== Rho guanine nucleotide exchange factor 7 (ARHGEF7) in Sus scrofa ==

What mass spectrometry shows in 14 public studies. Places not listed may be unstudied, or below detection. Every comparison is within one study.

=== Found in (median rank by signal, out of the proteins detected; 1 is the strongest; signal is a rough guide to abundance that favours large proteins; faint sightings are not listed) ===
cerebral cortex — #720 of 4600 (1 study)
caudate nucleus — #1200 of 5100 (1 study)
endometrium — #1500 of 5100 (1 study)
lung — #1700 of 6100 (1 study)
left ventricle — #1700 of 5000 (1 study)
right atrium — #1800 of 5200 (1 study)
left atrium — #1800 of 5200 (1 study)
anterior pituitary cells — #2100 of 6400 (1 study)
right ventricle — #1900 of 5000 (1 study)
pituitary gland — #2500 of 6400 (1 study)
stomach fundus — #1500 of 2400 (1 study)
pancreatic ductal organoids — #3000 of 8300 (1 study)
lung lower lobe — #2000 of 3200 (1 study)
lung upper lobe — #2000 of 2900 (1 study)
skeletal muscle — #2000 of 3000 (1 study)
lung — #2600 of 4600 (1 study)
pancreas — #3600 of 6500 (2 studies, 3500 to 3700)
longissimus dorsi muscle — #3500 of 5100 (1 study)